== V-type proton ATPase subunit F (CTHT_0030380) in Chaetomium thermophilum [G0S3R8] ==

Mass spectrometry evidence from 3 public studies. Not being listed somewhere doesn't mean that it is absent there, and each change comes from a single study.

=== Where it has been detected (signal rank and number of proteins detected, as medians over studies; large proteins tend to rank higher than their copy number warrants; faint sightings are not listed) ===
* mycelium  #2200 of 3700 (1 study)
* cultured cells  #2700 of 5000 (1 study)

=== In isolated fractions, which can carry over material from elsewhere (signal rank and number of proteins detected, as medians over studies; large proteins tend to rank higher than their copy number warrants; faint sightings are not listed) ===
* cultured cells, high-molecular-weight SEC fractions  #780 of 3000 (1 study)